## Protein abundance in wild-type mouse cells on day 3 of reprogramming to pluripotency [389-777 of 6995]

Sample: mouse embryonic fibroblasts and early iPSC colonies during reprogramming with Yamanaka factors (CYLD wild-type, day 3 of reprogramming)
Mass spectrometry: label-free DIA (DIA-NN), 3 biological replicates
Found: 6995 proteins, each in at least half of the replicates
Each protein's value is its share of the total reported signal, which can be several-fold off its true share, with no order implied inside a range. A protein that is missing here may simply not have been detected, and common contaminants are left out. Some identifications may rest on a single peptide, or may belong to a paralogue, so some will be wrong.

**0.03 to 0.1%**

| gene | protein |
| --- | --- |
| Acot7 | Cytosolic acyl coenzyme A thioester hydrolase |
| Actr3 | Actin-related protein 3 |
| Adh5 | Alcohol dehydrogenase class-3 |
| Ahcy | Adenosylhomocysteinase |
| Aimp1 | Aminoacyl tRNA synthase complex-interacting multifunctional protein 1 |
| Anxa7 | Annexin A7 |
| Arl8a/Arl8b | ADP-ribosylation factor-like protein 8A |
| Arpc2 | Actin-related protein 2/3 complex subunit 2 |
| Asns | Asparagine synthetase [glutamine-hydrolyzing] |
| Atp1a2/Atp1a1 | Sodium/potassium-transporting ATPase subunit alpha-2 |
| Atp2a2/Atp2a3 | Sarcoplasmic/endoplasmic reticulum calcium ATPase 2 |
| Atp5f1c | ATP synthase F(1) complex subunit gamma, mitochondrial |
| Atp5mf | ATP synthase F(0) complex subunit f, mitochondrial |
| Bclaf1 | Bcl-2-associated transcription factor 1 |
| Btf3 | Transcription factor BTF3 |
| C1qbp | Complement component 1 Q subcomponent-binding protein, mitochondrial |
| Cad | Multifunctional protein CAD |
| Cand1 | Cullin-associated NEDD8-dissociated protein 1 |
| Caprin1 | Caprin-1 |
| Ccdc71 | Coiled-coil domain-containing protein 71 |
| Cd44 | CD44 antigen |
| Cdc37 | Hsp90 co-chaperone Cdc37 |
| Cdc42 | Cell division control protein 42 homolog |
| Cfdp1 | Craniofacial development protein 1 |
| Chchd2l | Coiled-coil-helix-coiled-coil-helix domain-containing 2-like |
| Ckap4 | Cytoskeleton-associated protein 4 |
| Ckb | Creatine kinase B-type |
| Colgalt1 | Procollagen galactosyltransferase 1 |
| Copb2 | Coatomer subunit beta' |
| Csde1 | Cold shock domain-containing protein E1 |
| Cse1l | Exportin-2 |
| Ctsb | Cathepsin B |
| Ctsd | Cathepsin D |
| Dars1 | Aspartate--tRNA ligase, cytoplasmic |
| Dkc1 | H/ACA ribonucleoprotein complex subunit DKC1 |
| Dnaja1 | DnaJ homolog subfamily A member 1 |
| Dnaja3 | DnaJ homolog subfamily A member 3, mitochondrial |
| Dst | Dystonin |
| Eif2s2 | Eukaryotic translation initiation factor 2 subunit 2 |
| Eif3c | Eukaryotic translation initiation factor 3 subunit C |
| Eif3f | Eukaryotic translation initiation factor 3 subunit F |
| Eif3m | Eukaryotic translation initiation factor 3 subunit M |
| Eif4a3 | Eukaryotic initiation factor 4A-III |
| Etfb | Electron transfer flavoprotein subunit beta |
| Ganab | Neutral alpha-glucosidase AB |
| Gdi2 | Rab GDP dissociation inhibitor beta |
| Gnb1 | Guanine nucleotide-binding protein G(I)/G(S)/G(T) subunit beta-1 |
| Gsn | Gelsolin |
| H1-0 | Histone H1.0 |
| H1-4 | Histone H1.4 |
| H1-5 | Histone H1.5 |
| Hars1 | Histidine--tRNA ligase, cytoplasmic |
| Hdac1/Hdac2 | Histone deacetylase 1 |
| Heatr1 | HEAT repeat-containing protein 1 |
| Hexb | Beta-hexosaminidase subunit beta |
| Hmga2 | High mobility group protein HMGI-C |
| Hyou1 | Hypoxia up-regulated protein 1 |
| Iars1 | Isoleucine--tRNA ligase, cytoplasmic |
| Idh2 | Isocitrate dehydrogenase [NADP], mitochondrial |
| Immt | MICOS complex subunit Mic60 |
| Impdh2 | Inosine-5'-monophosphate dehydrogenase 2 |
| Kpna2 | Importin subunit alpha-1 |
| Lamp1 | Lysosome-associated membrane glycoprotein 1 |
| Lmnb1 | Lamin-B1 |
| Lrrc59 | Leucine-rich repeat-containing protein 59 |
| Map2k1/Map2k2 | Dual specificity mitogen-activated protein kinase kinase 1 |
| Map4 | Microtubule-associated protein 4 |
| Matr3 | Matrin-3 |
| Mif | Macrophage migration inhibitory factor |
| Mta2 | Metastasis-associated protein MTA2 |
| Mtap | S-methyl-5'-thioadenosine phosphorylase |
| Mthfd1 | C-1-tetrahydrofolate synthase, cytoplasmic |
| Naa50 | N-alpha-acetyltransferase 50 |
| Nasp | Nuclear autoantigenic sperm protein |
| Niban2 | Protein Niban 2 |
| Oat | Ornithine aminotransferase, mitochondrial |
| Parp1 | Poly [ADP-ribose] polymerase 1 |
| Pcbp2 | Poly(rC)-binding protein 2 |
| Pcbp4/Pcbp1/Pcbp2 | Poly(rC)-binding protein 4 |
| Pdcd6ip | Programmed cell death 6-interacting protein |
| Pdhb | Pyruvate dehydrogenase E1 component subunit beta, mitochondrial |
| Pdlim5 | PDZ and LIM domain protein 5 |
| Pebp1 | Phosphatidylethanolamine-binding protein 1 |
| Phf5a | PHD finger-like domain-containing protein 5A |
| Ppp1ca/Ppp1cb/Ppp1cc | Serine/threonine-protein phosphatase PP1-alpha catalytic subunit |
| Prdm15 | PR domain zinc finger protein 15 |
| Prdx6 | Peroxiredoxin-6 |
| Prpf19 | Pre-mRNA-processing factor 19 |
| Psma4 | Proteasome subunit alpha type-4 |
| Psma5 | Proteasome subunit alpha type-5 |
| Psma7 | Proteasome subunit alpha type-7 |
| Psmc4/Psmc1/Psmc5 | 26S proteasome regulatory subunit 6B |
| Psmc6 | 26S proteasome regulatory subunit 10B |
| Psmd12 | 26S proteasome non-ATPase regulatory subunit 12 |
| Psmd2 | 26S proteasome non-ATPase regulatory subunit 2 |
| Psmd7 | 26S proteasome non-ATPase regulatory subunit 7 |
| Psme3 | Proteasome activator complex subunit 3 |
| Rab11b/Rab11a | Ras-related protein Rab-11B |
| Rab14 | Ras-related protein Rab-14 |
| Rac1 | Ras-related C3 botulinum toxin substrate 1 |
| Rangap1 | Ran GTPase-activating protein 1 |
| Rars1 | Arginine--tRNA ligase, cytoplasmic |
| Rassf1 | Ras association domain-containing protein 1 |
| Rbbp4/Rbbp7 | Histone-binding protein RBBP4 |
| Rbm14 | RNA-binding protein 14 |
| Rpl22l1 | Ribosomal protein eL22-like 1 |
| Rpl36 | Large ribosomal subunit protein eL36 |
| Rps24 | Small ribosomal subunit protein eS24 |
| Rps26 | Small ribosomal subunit protein eS26 |
| Rps27 | Small ribosomal subunit protein eS27 |
| Rrbp1 | Ribosome-binding protein 1 |
| Scaf11 | SR-related CTD-associated factor 11 |
| Sdha | Succinate dehydrogenase [ubiquinone] flavoprotein subunit, mitochondrial |
| Septin11/Septin6 | Septin-11 |
| Septin2 | Septin-2 |
| Sipa1l3 | Signal-induced proliferation-associated 1-like protein 3 |
| Sox2/Sox21 | Transcription factor SOX-2 |
| Srpk1 | SRSF protein kinase 1 |
| Ssb | Lupus La protein homolog |
| Strap | Serine-threonine kinase receptor-associated protein |
| Syncrip | Heterogeneous nuclear ribonucleoprotein Q |
| Taldo1 | Transaldolase |
| Tardbp | TAR DNA-binding protein 43 |
| Thrap3 | Thyroid hormone receptor-associated protein 3 |
| Timp1 | Metalloproteinase inhibitor 1 |
| Tmed9 | Transmembrane emp24 domain-containing protein 9 |
| Top1 | DNA topoisomerase 1 |
| Tpm2 | Tropomyosin beta chain |
| Trap1 | Heat shock protein 75 kDa, mitochondrial |
| Trim28 | Transcription intermediary factor 1-beta |
| Tubb6 | Tubulin beta-6 chain |
| U2af2 | Splicing factor U2AF 65 kDa subunit |
| Uba2 | SUMO-activating enzyme subunit 2 |
| Uchl1 | Ubiquitin carboxyl-terminal hydrolase isozyme L1 |
| Uqcrc1 | Cytochrome b-c1 complex subunit 1, mitochondrial |
| Uqcrc2 | Cytochrome b-c1 complex subunit 2, mitochondrial |
| Uqcrfs1 | Cytochrome b-c1 complex subunit Rieske, mitochondrial |
| Vars1 | Valine--tRNA ligase |
| Wdr12 | Ribosome biogenesis protein WDR12 |
| Yars1 | Tyrosine--tRNA ligase, cytoplasmic |
| Znf706 | Zinc finger protein 706 |

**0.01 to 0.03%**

| symbol | name |
| --- | --- |
| Aacs | Acetoacetyl-CoA synthetase |
| Abce1 | ATP-binding cassette sub-family E member 1 |
| Abcf1 | ATP-binding cassette sub-family F member 1 |
| Acaa2 | 3-ketoacyl-CoA thiolase, mitochondrial |
| Acad9 | Complex I assembly factor ACAD9, mitochondrial |
| Acat1 | Acetyl-CoA acetyltransferase, mitochondrial |
| Acat2 | Acetyl-CoA acetyltransferase, cytosolic |
| Acly | ATP-citrate synthase |
| Actr2 | Actin-related protein 2 |
| Adsl | Adenylosuccinate lyase |
| Aff4/Rbmx | AF4/FMR2 family member 4 |
| Agpat4 | 1-acyl-sn-glycerol-3-phosphate acyltransferase delta |
| Ak2 | Adenylate kinase 2, mitochondrial |
| Akr7a2 | Aflatoxin B1 aldehyde reductase member 2 |
| Aldh18a1 | Delta-1-pyrroline-5-carboxylate synthase |
| Ampd2 | AMP deaminase 2 |
| Anxa3 | Annexin A3 |
| Anxa4 | Annexin A4 |
| Arpc5 | Actin-related protein 2/3 complex subunit 5 |
| Atad3a | ATPase family AAA domain-containing protein 3A |
| Atp1b3 | Sodium/potassium-transporting ATPase subunit beta-3 |
| Atp5f1e | ATP synthase F(1) complex subunit epsilon, mitochondrial |
| Atp5pd | ATP synthase peripheral stalk subunit d, mitochondrial |
| Atp6v0c | V-type proton ATPase 16 kDa proteolipid subunit c |
| Atp6v1a | V-type proton ATPase catalytic subunit A |
| Atxn2 | Ataxin-2 |
| Bpnt1 | 3'(2'),5'-bisphosphate nucleotidase 1 |
| Bysl | Bystin |
| Bzw1 | eIF5-mimic protein 2 |
| Cap2 | Adenylyl cyclase-associated protein 2 |
| Cat | Catalase |
| Cavin1 | Caveolae-associated protein 1 |
| Cbx3 | Chromobox protein homolog 3 |
| Cd63 | CD63 antigen |
| Cdc5l | Cell division cycle 5-like protein |
| Cdk1 | Cyclin-dependent kinase 1 |
| Cdk4 | Cyclin-dependent kinase 4 |
| Chchd3 | MICOS complex subunit Mic19 |
| Cisd3 | CDGSH iron-sulfur domain-containing protein 3, mitochondrial |
| Clic4 | Chloride intracellular channel protein 4 |
| Cluh | Clustered mitochondria protein homolog |
| Cnn3 | Calponin-3 |
| Copb1 | Coatomer subunit beta |
| Copg1 | Coatomer subunit gamma-1 |
| Coro1b | Coronin-1B |
| Cox4i1 | Cytochrome c oxidase subunit 4 isoform 1, mitochondrial |
| Csnk2a1 | Casein kinase II subunit alpha |
| Csrp1 | Cysteine and glycine-rich protein 1 |
| Ctnnd1 | Catenin delta-1 |
| Dbn1 | Drebrin |
| Dcakd | Dephospho-CoA kinase domain-containing protein |
| Ddb1 | DNA damage-binding protein 1 |
| Ddx1 | ATP-dependent RNA helicase DDX1 |
| Ddx18 | ATP-dependent RNA helicase DDX18 |
| Ddx46 | Probable ATP-dependent RNA helicase DDX46 |
| Ddx6 | Probable ATP-dependent RNA helicase DDX6 |
| Dhx15 | ATP-dependent RNA helicase DHX15 |
| Dut | Deoxyuridine 5'-triphosphate nucleotidohydrolase |
| Dync1li1 | Cytoplasmic dynein 1 light intermediate chain 1 |
| Ebna1bp2 | Probable rRNA-processing protein EBP2 |
| Ehd1 | EH domain-containing protein 1 |
| Eif1ax | Eukaryotic translation initiation factor 1A, X-chromosomal |
| Eif2s3x/Eif2s3y | Eukaryotic translation initiation factor 2 subunit 3, X-linked |
| Eif3e | Eukaryotic translation initiation factor 3 subunit E |
| Eif3g | Eukaryotic translation initiation factor 3 subunit G |
| Eif3h | Eukaryotic translation initiation factor 3 subunit H |
| Eif3k | Eukaryotic translation initiation factor 3 subunit K |
| Eif4e | Eukaryotic translation initiation factor 4E |
| Eif5 | Eukaryotic translation initiation factor 5 |
| Elavl1 | ELAV-like protein 1 |
| Eloc | Elongin-C |
| Emd | Emerin |
| Epb41l2 | Band 4.1-like protein 2 |
| Erh | Enhancer of rudimentary homolog |
| Etf1 | Eukaryotic peptide chain release factor subunit 1 |
| Fam162a | Protein FAM162A |
| Fdft1 | Squalene synthase |
| Fdps | Farnesyl pyrophosphate synthase |
| Fh | Fumarate hydratase, mitochondrial |
| Fkbp10 | Peptidyl-prolyl cis-trans isomerase FKBP10 |
| Fkbp1a | Peptidyl-prolyl cis-trans isomerase FKBP1A |
| Flnc | Filamin-C |
| G6pdx | Glucose-6-phosphate 1-dehydrogenase X |
| Gemin5 | Gem-associated protein 5 |
| Glrx3 | Glutaredoxin-3 |
| Gm2a | Ganglioside GM2 activator |
| Gmfb | Glia maturation factor beta |
| Gmps | GMP synthase [glutamine-hydrolyzing] |
| Gnb4/Gnb1/Gnb2 | Guanine nucleotide-binding protein subunit beta-4 |
| Got1 | Aspartate aminotransferase, cytoplasmic |
| Gpd2 | Glycerol-3-phosphate dehydrogenase, mitochondrial |
| Grpel1 | GrpE protein homolog 1, mitochondrial |
| Gspt1 | Eukaryotic peptide chain release factor GTP-binding subunit ERF3A |
| Gspt2/Gspt1 | Eukaryotic peptide chain release factor GTP-binding subunit ERF3B |
| Guk1 | Guanylate kinase |
| Hadha | Trifunctional enzyme subunit alpha, mitochondrial |
| Hkdc1 | Hexokinase HKDC1 |
| Hm13 | Signal peptide peptidase |
| Hnrnpa0 | Heterogeneous nuclear ribonucleoprotein A0 |
| Hnrnpul2 | Heterogeneous nuclear ribonucleoprotein U-like protein 2 |
| Hsd17b10 | 3-hydroxyacyl-CoA dehydrogenase type-2 |
| Hsd17b12 | Very-long-chain 3-oxoacyl-CoA reductase |
| Hsd17b4 | Peroxisomal multifunctional enzyme type 2 |
| Ide | Insulin-degrading enzyme |
| Idh3g | Isocitrate dehydrogenase [NAD] subunit gamma 1, mitochondrial |
| Igf2bp1 | Insulin-like growth factor 2 mRNA-binding protein 1 |
| Igf2bp3 | Insulin-like growth factor 2 mRNA-binding protein 3 |
| Ilf3 | Interleukin enhancer-binding factor 3 |
| Iqgap1 | Ras GTPase-activating-like protein IQGAP1 |
| Isyna1 | Inositol-3-phosphate synthase 1 |
| Itgb1 | Integrin beta-1 |
| Kdelr1/Kdelr2 | ER lumen protein-retaining receptor 1 |
| Lars1 | Leucine--tRNA ligase, cytoplasmic |
| Lman1 | Protein ERGIC-53 |
| Lman2 | Vesicular integral-membrane protein VIP36 |
| Lrrfip1 | Leucine-rich repeat flightless-interacting protein 1 |
| Luc7l2/Luc7l | Putative RNA-binding protein Luc7-like 2 |
| Lyar | Cell growth-regulating nucleolar protein |
| Map4k4 | Mitogen-activated protein kinase kinase kinase kinase 4 |
| Mapre2 | Microtubule-associated protein RP/EB family member 2 |
| Mcm3 | DNA replication licensing factor MCM3 |
| Mcm4 | DNA replication licensing factor MCM4 |
| Mcm5 | DNA replication licensing factor MCM5 |
| Msmo1 | Methylsterol monooxygenase 1 |
| Mtch2 | Mitochondrial carrier homolog 2 |
| Mthfd1l | Monofunctional C1-tetrahydrofolate synthase, mitochondrial |
| Mydgf | Myeloid-derived growth factor |
| Myef2 | Myelin expression factor 2 |
| Myl12b | Myosin regulatory light chain 12B |
| Myo1d | Unconventional myosin-Id |
| Myo1e/Myo1f | Unconventional myosin-Ie |
| Naa15 | N-alpha-acetyltransferase 15, NatA auxiliary subunit |
| Ndufa8 | NADH dehydrogenase [ubiquinone] 1 alpha subcomplex subunit 8 |
| Nfya | Nuclear transcription factor Y subunit alpha |
| Nop16 | Nucleolar protein 16 |
| Nop2 | 28S rRNA (cytosine-C(5))-methyltransferase |
| Nop56 | Nucleolar protein 56 |
| Nop58 | Nucleolar protein 58 |
| Npc2 | NPC intracellular cholesterol transporter 2 |
| Nsfl1c | NSFL1 cofactor p47 |
| Nsun2 | RNA cytosine C(5)-methyltransferase NSUN2 |
| Nudcd1 | NudC domain-containing protein 1 |
| Nudcd2 | NudC domain-containing protein 2 |
| Nudt21 | Cleavage and polyadenylation specificity factor subunit 5 |
| Oxct1 | Succinyl-CoA:3-ketoacid coenzyme A transferase 1, mitochondrial |
| P4ha2 | Prolyl 4-hydroxylase subunit alpha-2 |
| Pabpc4 | Polyadenylate-binding protein |
| Pafah1b1 | Platelet-activating factor acetylhydrolase IB subunit beta |
| Paics | Bifunctional phosphoribosylaminoimidazole carboxylase/phosphoribosylaminoimidazole succinocarboxamide synthetase |
| Pcna | Proliferating cell nuclear antigen |
| Pcnp | PEST proteolytic signal-containing nuclear protein |
| Pdap1 | 28 kDa heat- and acid-stable phosphoprotein |
| Pdha1 | Pyruvate dehydrogenase E1 component subunit alpha, somatic form, mitochondrial |
| Pdlim1 | PDZ and LIM domain protein 1 |
| Pelp1 | Proline-, glutamic acid- and leucine-rich protein 1 |
| Pin1 | Peptidyl-prolyl cis-trans isomerase NIMA-interacting 1 |
| Pitpna/Pitpnb | Phosphatidylinositol transfer protein alpha isoform |
| Pitrm1 | Presequence protease, mitochondrial |
| Plin3 | Perilipin-3 |
| Plp2 | Proteolipid protein 2 |
| Pls3 | Plastin-3 |
| Pmm2 | Phosphomannomutase 2 |
| Pno1 | RNA-binding protein PNO1 |
| Pnp | Purine nucleoside phosphorylase |
| Pou5f1 | POU domain, class 5, transcription factor 1 |
| Ppat | Amidophosphoribosyltransferase |
| Ppid | Peptidyl-prolyl cis-trans isomerase D |
| Ppp1cb | Serine/threonine-protein phosphatase PP1-beta catalytic subunit |
| Ppp2cb/Ppp2ca | Serine/threonine-protein phosphatase 2A catalytic subunit beta isoform |
| Ppp2r1a/Ppp2r1b | Serine/threonine-protein phosphatase 2A 65 kDa regulatory subunit A alpha isoform |
| Prkcsh | Glucosidase 2 subunit beta |
| Prrc2c | Protein PRRC2C |
| Psmb7 | Proteasome subunit beta type-7 |
| Psmc3 | 26S proteasome regulatory subunit 6A |
| Psmd11 | 26S proteasome non-ATPase regulatory subunit 11 |
| Psmd6 | 26S proteasome non-ATPase regulatory subunit 6 |
| Ptma | Prothymosin alpha |
| Pus1 | Pseudouridylate synthase 1 homolog |
| Pycr2/Pycr1 | Pyrroline-5-carboxylate reductase 2 |
| Qars1 | Glutamine--tRNA ligase |
| Rab7a | Ras-related protein Rab-7a |
| Rap1a/Rap1b | Ras-related protein Rap-1A |
| Rap1b | Ras-related protein Rap-1b |
| Rbbp7 | Histone-binding protein RBBP7 |
| Rbmxl1 | RNA binding motif protein, X-linked-like-1 |
| Riox2 | Ribosomal oxygenase 2 |
| Rnf113a2 | Ring finger protein 113A2 |
| Rnps1 | RNA-binding protein with serine-rich domain 1 |
| Rpl37 | Large ribosomal subunit protein eL37 |
| Rplp2 | Large ribosomal subunit protein P2 |
| Rtcb | RNA-splicing ligase RtcB homolog |
| Ruvbl1 | RuvB-like 1 |
| S100a4 | Protein S100-A4 |
| Sae1 | SUMO-activating enzyme subunit 1 |
| Safb | Scaffold attachment factor B1 |
| Sec23a | Protein transport protein Sec23A |
| Sec23ip | SEC23-interacting protein |
| Sec61a1 | Protein transport protein Sec61 subunit alpha isoform 1 |
| Serpinb6 | Serpin B6 |
| Sf1 | Splicing factor 1 |
| Sf3b1 | Splicing factor 3B subunit 1 |
| Sf3b3 | Splicing factor 3B subunit 3 |
| Sh3bgrl3 | SH3 domain-binding glutamic acid-rich-like protein 3 |
| Sh3kbp1 | SH3 domain-containing kinase-binding protein 1 |
| Shmt1 | Serine hydroxymethyltransferase, cytosolic |
| Slc1a5 | Neutral amino acid transporter B(0) |
| Slc3a2 | Amino acid transporter heavy chain SLC3A2 |
| Slc7a5 | Large neutral amino acids transporter small subunit 1 |
| Smurf2/Nedd4/Nedd4l/… | E3 ubiquitin-protein ligase SMURF2 |
| Snrnp200 | U5 small nuclear ribonucleoprotein 200 kDa helicase |
| Snrpa1 | U2 small nuclear ribonucleoprotein A' |
| Snrpd3 | Small nuclear ribonucleoprotein Sm D3 |
| Sptan1 | Spectrin alpha chain, non-erythrocytic 1 |
| Sptbn1 | Spectrin beta chain, non-erythrocytic 1 |
| Srm | Spermidine synthase |
| Srrm2 | Serine/arginine repetitive matrix protein 2 |
| Srsf5/Srsf6/Srsf4 | Serine/arginine-rich splicing factor 5 |
| Srsf6 | Serine/arginine-rich splicing factor 6 |
| Stoml2 | Stomatin-like protein 2, mitochondrial |
| Supt16h | FACT complex subunit SPT16 |
| Tars1 | Threonine--tRNA ligase 1, cytoplasmic |
| Tbcb | Tubulin-folding cofactor B |
| Tcea1 | Transcription elongation factor A protein 1 |
| Tm9sf2 | Transmembrane 9 superfamily member 2 |
| Tmed10 | Transmembrane emp24 domain-containing protein 10 |
| Tomm70 | Mitochondrial import receptor subunit TOM70 |
| Top2a/Top2b | DNA topoisomerase 2-alpha |
| Tpr | Nucleoprotein TPR |
| Tubb3 | Tubulin beta-3 chain |
| Tulp3 | Tubby-related protein 3 |
| Txn | Thioredoxin |
| Txndc17 | Thioredoxin domain-containing protein 17 |
| Txnl1 | Thioredoxin-like protein 1 |
| Tyms | Thymidylate synthase |
| Ubap2 | Ubiquitin-associated protein 2 |
| Ubtf | Nucleolar transcription factor 1 |
| Umps | Uridine 5'-monophosphate synthase |
| Uso1 | General vesicular transport factor p115 |
| Usp14 | Ubiquitin carboxyl-terminal hydrolase 14 |
| Usp5 | Ubiquitin carboxyl-terminal hydrolase 5 |
| Utp18 | U3 small nucleolar RNA-associated protein 18 homolog |
| Vamp3 | Vesicle-associated membrane protein 3 |
| Vapa | Vesicle-associated membrane protein-associated protein A |
| Vat1 | Synaptic vesicle membrane protein VAT-1 homolog |
| Vcl | Vinculin |
| Vps35 | Vacuolar protein sorting-associated protein 35 |
| Wdr1 | WD repeat-containing protein 1 |
| Ywhah | 14-3-3 protein eta |